Title: Caenorhabditis elegans Endoribonuclease endu-1 (endu-1) [Q21109]

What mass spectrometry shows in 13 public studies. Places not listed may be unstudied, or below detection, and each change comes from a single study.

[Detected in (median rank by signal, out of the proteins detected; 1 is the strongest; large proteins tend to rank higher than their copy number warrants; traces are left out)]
adult worm | rank 660 of 1900 (1 study)
whole organism | rank 2300 of 4200 (2 studies, 2100 to 2400)
whole body | rank 3000 of 5300 (3 studies, 3000 to 3400)
young adult | rank 3100 of 5200 (2 studies, 2900 to 3200)
whole animal | rank 3300 of 5500 (2 studies, 3100 to 3600)
L4 larva | rank 3800 of 6000 (1 study)

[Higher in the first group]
adult day 10 vs adult day 5, in single whole adult Caenorhabditis elegans worms: 1.8× (n=10)
day 6 vs day 0, wild type, in insoluble protein aggregates from Caenorhabditis elegans: 4.4× (n=3)
added Sip1 vs no added chaperone, in insoluble fraction of lysate from non-synchronized hsp-17 deletion Caenorhabditis elegans heated at 37 °C: 4.2× (n=4)
day 15 vs day 1 of adulthood, wild type, in whole adult C. elegans worms: 2.8× (n=4)
adult day 12 vs adult day 2, both control RNAi, in whole adult Caenorhabditis elegans worms fed E. coli HT115: 4.8× (n=5)

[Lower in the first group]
mobility class C vs mobility class A, in single whole aged Caenorhabditis elegans worms: 2.1× (n=10)
mobility class C vs mobility class B, in single whole aged Caenorhabditis elegans worms: 1.8× (n=10)
added Sip1 vs no added chaperone, in soluble fraction of lysate from non-synchronized hsp-17 deletion Caenorhabditis elegans heated at 37 °C: 2.5× (n=4)